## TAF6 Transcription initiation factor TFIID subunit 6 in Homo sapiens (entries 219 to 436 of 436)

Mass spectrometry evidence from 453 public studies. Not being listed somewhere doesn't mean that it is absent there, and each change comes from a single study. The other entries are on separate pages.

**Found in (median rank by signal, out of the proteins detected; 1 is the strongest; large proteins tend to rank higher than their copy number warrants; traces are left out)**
- bone marrow mesenchymal stem cells | rank 4100 of 7100 (1 study)
- A549-ACE2 cells | rank 3800 of 6300 (1 study)
- PLB-985 cells | rank 3700 of 5900 (1 study)
- DLD-1 cells | rank 4600 of 8900 (3 studies, 4200 to 5800)
- peripheral blood mononuclear cells | rank 3800 of 5900 (3 studies, 1800 to 4300)
- RPMI-8226 cells | rank 3800 of 6200 (2 studies, 3400 to 4300)
- glioblastoma cells | rank 4500 of 8700 (2 studies, 4200 to 4900)
- SIG-M5 cells | rank 3700 of 5800 (1 study)
- SW1463 cells | rank 4500 of 8600 (1 study)
- astrocytes (Homo sapiens with Severe acute respiratory syndrome coronavirus 2) | rank 3600 of 5600 (1 study)
- SET-2 cells | rank 3800 of 5900 (1 study)
- stem cell-derived cerebral organoids | rank 3600 of 5600 (1 study)
- tumor pericytes | rank 3700 of 5600 (1 study)
- neutrophils | rank 3500 of 5000 (1 study)
- T cells | rank 3600 of 5400 (1 study)
- A549-ACE2 cells (Homo sapiens with Severe acute respiratory syndrome coronavirus 2) | rank 3900 of 6300 (1 study)
- UM-UC-3 cells | rank 3600 of 5200 (1 study)
- EBC-1 cells | rank 4200 of 7100 (1 study)
- cerebral organoids | rank 4400 of 7800 (1 study)
- astrocytes (Homo sapiens with Human immunodeficiency virus 1 with Severe acute respiratory syndrome coronavirus 2) | rank 3700 of 5600 (1 study)
- HUVEC-CS cells | rank 3800 of 5900 (1 study)
- AC16 cells | rank 4000 of 6500 (2 studies, 3800 to 4200)
- pluripotent stem cells | rank 3800 of 5600 (1 study)
- KM12SM cells | rank 4100 of 6700 (1 study)
- BE(2)-C cells | rank 4300 of 7400 (1 study)
- KG-1a cells | rank 3900 of 6000 (1 study)
- medulloblastoma | rank 4400 of 7700 (2 studies, 3500 to 5300)
- GP2d cells | rank 4000 of 6200 (1 study)
- testis | rank 3800 of 5700 (1 study)
- telencephalic organoids | rank 3900 of 5900 (1 study)
- fibroblasts (Homo sapiens with Murine respirovirus) | rank 4300 of 7300 (1 study)
- prostate cancer cells | rank 5000 of 9600 (1 study)
- H1299 cells | rank 4400 of 7500 (2 studies, 4300 to 4500)
- Calu-3 cells | rank 4400 of 7400 (1 study)
- PC-3 cells | rank 4200 of 7000 (4 studies, 2900 to 5500)
- H460 cells | rank 4100 of 6500 (1 study)
- LX-2 cells | rank 4400 of 7300 (2 studies, 4000 to 4700)
- HFFF2 cells | rank 4200 of 6700 (1 study)
- ML-2 cells | rank 3900 of 5800 (1 study)
- Panc 10.05 cells | rank 3800 of 5500 (1 study)
- H441 cells | rank 4500 of 7700 (2 studies, 4400 to 4700)
- valve interstitial cells | rank 4500 of 7600 (1 study)
- fibroblasts | rank 4400 of 7300 (3 studies, 3900 to 4500)
- LNCaP cells | rank 4200 of 6700 (3 studies, 3400 to 5500)
- head and neck squamous cell carcinoma tumor | rank 5000 of 9200 (1 study)
- HT-29 cells | rank 4700 of 8300 (4 studies, 2500 to 5200)
- colorectal cancer organoids | rank 4200 of 6400 (1 study)
- CD8+ CAR-T cells | rank 4200 of 6400 (1 study)
- neural stem cells | rank 4800 of 8400 (2 studies, 3600 to 5900)
- MelJuSo cells | rank 4300 of 6700 (1 study)
- iPSC-derived macrophages | rank 5000 of 9100 (1 study)
- fibroblasts (Homo sapiens with human cytomegalovirus) | rank 4300 of 6600 (1 study)
- skin tumor | rank 4200 of 6500 (1 study)
- ovarian tumor | rank 4800 of 8100 (2 studies, 3900 to 5600)
- Calu-3 cells (Homo sapiens with Severe acute respiratory syndrome coronavirus 2) | rank 4600 of 7400 (2 studies, 4500 to 4600)
- NCI-H1975 cells | rank 4700 of 7900 (1 study)
- retinal pigment epithelium | rank 4500 of 7100 (1 study)
- Flp-In 293 cells | rank 4700 of 7700 (1 study)
- KM12C cells | rank 4400 of 6800 (1 study)
- NCI-H2030 cells | rank 4300 of 6200 (1 study)
- T-REx-293 cells | rank 5100 of 8900 (1 study)
- renal proximal tubular epithelial cells (Homo sapiens with BK polyomavirus) | rank 4700 of 7500 (1 study)
- osteoblasts | rank 4600 of 7100 (1 study)
- SK-MEL-147 cells | rank 4900 of 8000 (1 study)
- renal proximal tubular epithelial cells | rank 4800 of 7500 (1 study)
- PANC-1 cells | rank 4900 of 7800 (3 studies, 3400 to 5200)
- urothelial cells (Homo sapiens with BK polyomavirus) | rank 4800 of 7500 (1 study)
- kidney tubular epithelial cells | rank 5300 of 9200 (1 study)
- urothelial cells | rank 4800 of 7500 (1 study)
- Ewing sarcoma cells | rank 4700 of 7300 (1 study)
- Ishikawa cells | rank 4600 of 6800 (1 study)
- BJ-5ta cells | rank 4500 of 6400 (1 study)
- iPSC-derived endothelial cells | rank 4700 of 6700 (1 study)
- pancreatic tumor | rank 5200 of 8200 (2 studies, 4300 to 6100)
- HEK293 Flp-In cells | rank 5300 of 8400 (1 study)
- hTERT RPE-1 cells | rank 5100 of 7800 (2 studies, 4800 to 5400)
- synovial membrane | rank 4800 of 7000 (1 study)
- BLM cells | rank 5100 of 7700 (1 study)
- BT-20 cells | rank 5300 of 8100 (1 study)
- medulloblastoma tumor | rank 5400 of 8300 (1 study)
- colorectal tumor | rank 6000 of 10000 (1 study)
- LPS141 cells | rank 5500 of 8200 (1 study)
- lymphoma cell lines | rank 5800 of 9100 (1 study)
- endothelial colony forming cells | rank 5700 of 8300 (1 study)

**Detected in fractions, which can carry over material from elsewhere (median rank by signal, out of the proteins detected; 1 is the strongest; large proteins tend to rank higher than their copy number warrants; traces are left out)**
- HEK293 cells, chromatin | rank 840 of 4500 (1 study)
- Huh7 cells, nucleus | rank 1000 of 4200 (1 study)
- HEK293F cells, nucleus | rank 1200 of 5100 (1 study)
- HEK293 cells, soluble fraction | rank 1100 of 4200 (1 study)
- fibroblasts, nucleus (Homo sapiens with Murine respirovirus) | rank 1600 of 6600 (1 study)
- fibroblasts, nucleus | rank 1600 of 6600 (1 study)
- glioblastoma cells, mitochondria-associated membranes | rank 2000 of 7500 (1 study)

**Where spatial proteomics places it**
- nucleus | U2OS cells, NCI-H1975 cells, NCI-H2009 cells, HEK293 cells, SGBS preadipocytes
- nucleosol | HCC827 cells, MCF7 cells

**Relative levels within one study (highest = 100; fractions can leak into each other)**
- Kupffer cells 100, liver sinusoidal endothelial cells 15, hepatic stellate cells 6, hepatocytes 6
- induced pluripotent stem cells 100, embryoid bodies 98, foreskin fibroblasts 41
- induced pluripotent stem cells 100, HT-29 cells 90, RKO cells 58
- COR-L24 cells 100, KYSE-270 cells 79, SU.86.86 cells 48, TT cells 38
- HLE cells 100, HuH-1 cells 92, HLF cells 78, PH5CH hepatocytes 73, down to SNU-182 cells 40
- MIA PaCa-2 cells 100, SW1990 cells 51, AsPC-1 cells 44, HPAC cells 43, down to Panc 10.05 cells 25
- fractions of neural stem cells: nucleus 100, whole 39, cytosol 33
- fractions of MDA-MB-231 cells: large extracellular vesicles 100, blebbisomes 31, motile vesicles 26, small extracellular vesicles 12

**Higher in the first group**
- primary human brain astrocytes cultured from healthy cortical tissue | SARS-CoV-2 infection vs mock | 1.4-fold (n=3)
- crude chromatin fraction of human HEK293 cells | heat shock vs control | 2-fold (n=3)
- human HEK293 cells | MRPS27 knockout vs wild type | 1.5-fold (n=4)
- human HEK293T cells | MLN4924 vs DMSO in complete medium | 1.6-fold (n=4)
- human HFF-1 foreskin fibroblasts | HCMV infection (72 h) vs mock, in wild-type cells | 1.6-fold (n=4)
- human HT-29 colorectal adenocarcinoma cells | 50 µM mitragynine (24 h) vs DMSO vehicle | 1.5-fold (n=5)
- human K029A melanoma cells | chronic BRAF-inhibitor resistant vs parental, both DMSO-treated | 1.4-fold (n=3)
- human K562 cells | 10-fold excess cysteine vs complete medium (24 h) | 1.6-fold (n=4)
- iPSC-derived kidney organoids at day 20 of differentiation | hypoxia (1% O2, 48 h) vs normoxia at day 20 | 3.1-fold (n=4)
- lung tissue of non-small cell lung cancer patients | lung tumor vs normal tumor-adjacent tissue | 1.8-fold (n=25)
- tissue-engineered human veins | reconditioning with whole blood vs decellularized | 1.4-fold (n=15)

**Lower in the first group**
- primary B cells isolated from human peripheral blood and cultured | EBV infection (4 days) vs uninfected | 1.3-fold (n=3)
- primary B cells isolated from human peripheral blood and cultured | EBV infection (7 days) vs uninfected | 1.4-fold (n=3)
- primary B cells isolated from human peripheral blood and cultured | EBV infection (14 days) vs uninfected | 1.6-fold (n=3)
- primary B cells isolated from human peripheral blood and cultured | EBV infection (28 days) vs uninfected | 1.5-fold (n=3)
- primary chronic lymphocytic leukemia B cells from peripheral blood of patients, cultured ex vivo | 96 h after BCR stimulation vs before stimulation | 1.5-fold (n=6)
- 10-week cortical organoids differentiated from human induced pluripotent stem cells vs human induced pluripotent stem cells (UCLiOO017-A-1 line) | cortical organoids (IDMA medium) vs undifferentiated iPSCs | 5.3-fold (n=3)
- 10-week cortical organoids differentiated from human induced pluripotent stem cells vs human induced pluripotent stem cells (UCLiOO017-A-1 line) | cortical organoids (BrainPhys medium) vs undifferentiated iPSCs | 3.8-fold (n=3)
- patient-derived GNS166 glioma stem cells cultured as adherent neural stem cell cultures | 5 µM FRB44 vs untreated | 1.8-fold (n=4)
- patient-derived GNS166 glioma stem cells cultured as adherent neural stem cell cultures | 5 µM FRB56 vs untreated | 1.6-fold (n=4)
- human HCT116 cells with auxin-inducible degron-tagged UPF1 | auxin-induced UPF1 depletion (24 h) vs DMSO | 1.5-fold (n=4)
- human FreeStyle 293-F (HEK293) suspension cells | AAV5 triple transfection (72 h) vs mock transfection | 3.5-fold (n=3)
- human HFFF-TERT telomerase-immortalised foreskin fibroblasts | MVA infection (12 h) vs mock-infected | 1.7-fold (n=2)
- human HFFF-TERT telomerase-immortalised foreskin fibroblasts | MVA infection with cytosine arabinoside (18 h) vs mock-infected | 1.9-fold (n=2)
- human Huh7.5 hepatoma cells transduced with lentivirus | dengue virus 2 infection vs mock, in empty-vector control cells | 1.7-fold (n=5)
- proliferative early-passage human IMR90 lung fibroblasts | Inflachromene (5 days) vs untreated | 1.5-fold (n=3)
- proliferative early-passage human IMR90 lung fibroblasts | serum starvation (0.01% FBS, 1 day) vs complete medium | 1.6-fold (n=3)
- human hiPSC-derived Ngn2-induced neurons vs human hiPSCs | Ngn2-induced neurons (18 days) vs hiPSCs | 2.1-fold (n=2)
- H9 human embryonic stem cells differentiating into induced neurons by NGN2 induction | day 1 vs day 0 of neuronal differentiation | 1.7-fold (n=2)
- H9 human embryonic stem cells differentiating into induced neurons by NGN2 induction | day 2 vs day 0 of neuronal differentiation | 1.7-fold (n=2)
- H9 human embryonic stem cells differentiating into induced neurons by NGN2 induction | day 4 vs day 0 of neuronal differentiation | 1.9-fold (n=2)
- H9 human embryonic stem cells differentiating into induced neurons by NGN2 induction | day 6 vs day 0 of neuronal differentiation | 1.9-fold (n=2); this study has 3 more such comparisons
- human iPSC-derived cells carrying doxycycline-inducible NGN2, cultured feeder-free | day 7 of neuronal induction vs undifferentiated iPSCs | 3.1-fold (n=3)
- human iPSC-derived cells carrying doxycycline-inducible NGN2, cultured feeder-free | day 14 of neuronal induction vs undifferentiated iPSCs | 2.8-fold (n=3)
- human iPSC-derived cardiomyocytes | day 60 vs day 5 of maturation, wild type | 4.7-fold (n=3)
- human iPSC-derived cardiomyocytes | day 60 vs day 5 of maturation, cTnC D65A mutant | 4.7-fold (n=3)
- human iPSC-derived endothelial cells vs human induced pluripotent stem cells | iPSC-derived endothelial cells (day 21) vs undifferentiated iPSCs | 2.3-fold (n=3)
- human induced pluripotent stem cells differentiated into keratinocytes in culture | day 17 of differentiation vs day 0 | 2-fold (n=5)
- human KOLF2.1J iPSCs differentiated into neurons in culture | day 7 of neuronal differentiation vs undifferentiated iPSCs | 2.6-fold (n=5)
- human KOLF2.1J iPSCs differentiated into neurons in culture | day 10 of neuronal differentiation vs undifferentiated iPSCs | 4-fold (n=5)
- human KOLF2.1J iPSCs differentiated into neurons in culture | day 14 of neuronal differentiation vs undifferentiated iPSCs | 3.9-fold (n=5)
- human KOLF2.1J iPSCs differentiated into neurons in culture | day 21 of neuronal differentiation vs undifferentiated iPSCs | 5.2-fold (n=5)
- human KOLF2.1J iPSCs differentiated into neurons in culture | day 28 of neuronal differentiation vs undifferentiated iPSCs | 5.9-fold (n=5)
- human Ff-I01 iPSCs differentiated into hepatocyte-like cells in 2D culture | day 4 of differentiation vs day 0 iPSCs | 1.5-fold (n=2)
- human Ff-I01 iPSCs differentiated into hepatocyte-like cells in 2D culture | day 11 of differentiation vs day 0 iPSCs | 1.4-fold (n=3)
- human Ff-I01 iPSCs differentiated into hepatocyte-like cells in 2D culture | day 13 of differentiation vs day 0 iPSCs | 1.8-fold (n=3)
- human Ff-I01 iPSCs differentiated into hepatocyte-like cells in 2D culture | day 17 of differentiation vs day 0 iPSCs | 1.7-fold (n=2)
- human Ff-I01 iPSCs differentiated into hepatocyte-like cells in 2D culture | day 21 of differentiation vs day 0 iPSCs | 2.3-fold (n=3)
- NP-40-soluble proteins of human K562 cells | heat shock (0 h recovery) vs mock shock | 1.8-fold (n=3)
- NP-40-soluble proteins of human K562 cells | heat shock (1 h recovery) vs mock shock | 1.6-fold (n=3)
- NP-40-soluble proteins of human K562 cells | heat shock (2 h recovery) vs mock shock | 1.6-fold (n=3)
- human MDA-MB-231 breast cancer cells | palbociclib (7 days) vs DMSO, in serum-containing medium | 1.5-fold (n=2)
- human MDA-MB-231 breast cancer cells | palbociclib (7 days) vs DMSO, serum-free medium for the last 24 h | 1.4-fold (n=3)
- human PANC-1 pancreatic cancer cells | RMC-7977 (168 h) vs DMSO | 1.6-fold (n=3)
- pancreatic cells differentiated in vitro from human embryonic stem cell line HUES8 | day 59 duct-like organoids vs day 13 pancreatic progenitors | 1.4-fold (n=3)
- human RC-K8 lymphoma cell clones | ZNF217 knockout vs wild type | 1.3-fold (n=4)
- human ReNcell neural stem cells differentiated into neurons | day 8 vs day 0 of neuronal induction, 2D culture | 1.5-fold (n=2)
- human ReNcell neural stem cells differentiated into neurons | day 18 vs day 0 of neuronal induction, 2D culture | 1.6-fold (n=2)
- human SH-SY5Y neuroblastoma cells | differentiation for 10 days vs undifferentiated, wild type | 1.6-fold (n=3)
- human U251 glioblastoma cells under continuous temozolomide treatment | temozolomide for 6 days vs untreated | 1.5-fold (n=5)
- human WI-38 fibroblast cells | aging vs control | 1.8-fold

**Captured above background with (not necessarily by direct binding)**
- streptavidin pull-downs of biotinylated proteins from human A549 cells expressing BRD9-TurboID vs streptavidin pull-downs of biotinylated proteins from human A549 cells expressing mCherry-TurboID | BRD9-TurboID vs mCherry-TurboID control | 2.9-fold (n=3)
- RNA pull-downs from nuclear extract of human cultured cells | modified AMANZI A RNA pull-down vs sense control RNA pull-down | 2.2-fold (n=3)
- RNA pull-downs from nuclear extract of human cultured cells | unmodified AMANZI A RNA pull-down vs sense control RNA pull-down | 2.4-fold (n=3)
- RNA pull-downs from nuclear extract of human cultured cells | AMANZI G RNA pull-down vs sense control RNA pull-down | 8.2-fold (n=3)
- anti-GFP pull-downs from chromatin extracts of human cultured cells | GFP-NLS-TAF2 pull-down vs control pull-down | quantified only in GFP-NLS-TAF2 (n=3)
- BioID streptavidin pull-downs of BirA*-GR from human Flp-In T-REx 293 cells vs streptavidin pull-downs of BirA* control from human Flp-In T-REx 293 cells | BirA*-GR pull-down vs BirA* alone, both with dexamethasone | 4.7-fold (n=2)
- streptavidin BioID pull-downs from human HEK293 T-REx Flp-In cells | BirA*-CAPAM pull-down vs NLS-BirA* | 2.2-fold (n=3)
- streptavidin pull-downs of biotinylated proteins from human HAP1 cells | TurboID-PARP7 pull-down vs parental cells without TurboID | quantified only in TurboID-PARP7 (n=3)
- streptavidin pull-downs from human HCT116 cells | base-edited endogenous p53-BirA* fusion vs uncut T2A-BirA* cells (no guide RNA) | 2.9-fold (n=3)
- streptavidin pull-downs of biotinylated proteins from human HEK293 Flp-In T-REx cells expressing FLAG-TurboID constructs | full-length RNPS1-TurboID vs NLS-TurboID control | 2.3-fold (n=4)
- streptavidin pull-downs of biotinylated proteins from human HEK293 Flp-In T-REx cells expressing Myc-UltraID constructs | full-length RNPS1-UltraID vs NLS-UltraID control | 2.2-fold (n=4)
- streptavidin pull-downs from human HEK293 cells | BirA*Flag-tLT330 pull-down vs BirA*Flag alone | 19-fold (n=3)
- streptavidin pull-downs from human HEK293 cells | tLT330-BirA*Flag pull-down vs BirA*Flag alone | 7.3-fold (n=3)
- streptavidin pull-downs from human 293T cells expressing TurboID | TurboID-FOXD1 pull-down vs TurboID alone | quantified only in FOXD1 bait (n=3)
- streptavidin pull-downs from human 293T cells expressing TurboID | TurboID-FOXN4 pull-down vs TurboID alone | quantified only in FOXN4 bait (n=3)
- streptavidin pull-downs of biotinylated proteins from human HEK293T cells expressing miniTurbo fusions | MAFG miniTurbo pull-down (DMSO) vs NLS-miniTurbo control | 18-fold (n=2)
- streptavidin pull-downs of biotinylated proteins from human HEK293T cells expressing miniTurbo fusions | ZNF746 miniTurbo pull-down (DMSO) vs NLS-miniTurbo control | quantified only in ZNF746 DMSO (n=3)
- streptavidin pull-downs from human HEK293T cells expressing miniTurbo | G4PID pull-down vs miniTurbo alone | quantified only in G4PID (n=3)
- photoaffinity probe pull-downs from nuclear extracts of human HepG2 cells | H3K4me3 probe vs unmodified H3K4 probe pull-down | 12-fold (n=3)
- streptavidin pull-downs of biotinylated proteins from human MRC-5/hTERT lung fibroblasts expressing TurboID fusions | IRF9-TurboID vs TurboID-GFP, both with IFN-α2 for 20 min | quantified only in IRF9 20 min (n=3)
- streptavidin pull-downs of biotinylated proteins from human MRC-5/hTERT lung fibroblasts expressing TurboID fusions | IRF9-TurboID vs TurboID-GFP, both with IFN-α2 for 120 min | quantified only in IRF9 120 min (n=3)
- neutravidin pull-downs of biotinylated proteins from human NB4 cells expressing BirA ligase | C/EBPα p42-BirA vs BirA alone | 2.9-fold (n=8)
- pull-downs from Krukenberg carcinoma tumor tissue (ovary) of a patient, second affinity capture set with RNasin | anti-ORF1p pull-down vs mouse IgG pull-down | 2.2-fold (n=3)
- immunoprecipitates from human TEX cells | anti-CDK8 pull-down vs control IgG | quantified only in CDK8 DMSO (n=3)
- BioID proximity-labelled proteins from human T-REx HEK293 cells | NS5 BioID vs negative control | 9.3-fold (n=4)
- streptavidin pull-downs from human U2OS cell lines stably expressing TurboID constructs | TurboID-PML wild type vs TurboID alone | 4.5-fold (n=3)
- streptavidin pull-downs from human U2OS cell lines stably expressing TurboID constructs | TurboID-PML 3MAS mutant vs TurboID alone | 7.9-fold (n=3)
- streptavidin pull-downs from human U2OS cell lines stably expressing TurboID constructs | TurboID-PML wild type vs TurboID alone, both with arsenic trioxide | 2.8-fold (n=3)

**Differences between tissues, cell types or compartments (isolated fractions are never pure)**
- Homo sapiens CD4+ T cells | nucleus vs cytosol, resting cells | 7.8-fold higher (n=3)
- Homo sapiens | fibroblasts vs iPSCs | 2.4-fold lower (n=3)
- Homo sapiens | foreskin fibroblasts vs HS980 embryonic stem cells | 1.4-fold lower (n=3)
- Homo sapiens HEK293F cells | nuclear fraction vs cytoplasmic fraction | quantified only in nucleus input (n=4)
- Homo sapiens | HUVECs vs iPSCs | 2-fold lower (n=3)
- extracellular vesicles from human MDA-MB-231 breast cancer cells | MoVes vs small EVs | 1.9-fold higher (n=3)
- human neural stem cells | nucleus vs whole cell input | 2.6-fold higher (n=4)
- human neural stem cells | nucleus vs cytosol | 3-fold higher (n=4)
- Homo sapiens | hSYN1::dTomato+ neurons vs SOX2::EGFP+ progenitors at day 40 | 1.3-fold lower (n=3)
- Homo sapiens | RKO cells vs iPSCs | 1.7-fold lower (n=3)

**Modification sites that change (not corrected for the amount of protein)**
- S137 phosphorylation (P49848): human BT-474 cells | 10% serum (10 min) vs untreated | 7.6-fold lower (n=4)
- S137 phosphorylation (P49848): human cardiac myocytes (HCM) in culture | 10% serum (10 min) vs untreated | 4.6-fold lower (n=4)
- S532 phosphorylation (P49848): human BL-2 Burkitt lymphoma cells | 30 min anti-IgM stimulation vs unstimulated, both with DMSO solvent | 2.5-fold higher (n=2)
- S532 phosphorylation (P49848): human cardiac myocytes (HCM) in culture | 10% serum (10 min) vs untreated | 4.2-fold higher (n=4)
- S532 phosphorylation (P49848): human DLD-1 cells | 10% serum (10 min) vs untreated | 5.2-fold higher (n=4)
- S532 phosphorylation (P49848): human ML-1 cells | 10% serum (10 min) vs untreated | 1.9-fold higher (n=4)
- S532 phosphorylation (P49848): human PANC-1 pancreatic carcinoma cells | vvDD-IL2 vaccinia virus infection vs mock | 1.5-fold higher (n=4)
- S532 phosphorylation (P49848): human RPE-1 retinal pigment epithelial cells | kinase-dead DYRK1A(K188R)-SFB vs wild-type DYRK1A-SFB overexpression | 1.4-fold higher (n=4)
- S532 phosphorylation (P49848): human skin-derived mast cells cultured from skin | SCF (8 min) vs untreated | quantified only in SCF 8 min (n=3)
- S532 phosphorylation (P49848): human skin-derived mast cells cultured from foreskin tissue | SCF (8 min) vs untreated | quantified only in SCF 8 min (n=3)
- S626 phosphorylation (P49848): human HaCaT cells | 10% serum (10 min) vs untreated | 74-fold lower (n=4)
- S634 phosphorylation (P49848): human BT-474 cells | 10% serum (10 min) vs untreated | 1.5-fold lower (n=4)
- S636 phosphorylation (P49848): human cardiac myocytes (HCM) in culture | 10% serum (10 min) vs untreated | 2.1-fold lower (n=4)
- S636 phosphorylation (P49848): human OVCAR5 ovarian cancer cells | cisplatin for 24 h vs untreated, V5-CT45 cells | 3.2-fold higher (n=4)
- S653 phosphorylation (P49848): human DLD-1 cells | 10% serum (10 min) vs untreated | 1.7-fold lower (n=4)
- S653 phosphorylation (P49848): human HaCaT cells | 10% serum (10 min) vs untreated | 2-fold lower (n=4)
- S653 phosphorylation (P49848): human MIA PaCa-2 cells | 10% serum (10 min) vs untreated | 2.2-fold lower (n=4)
- T660 phosphorylation (P49848): human OVCAR5 ovarian cancer cells | cisplatin for 24 h vs untreated, V5-CT45 cells | 1.9-fold higher (n=4)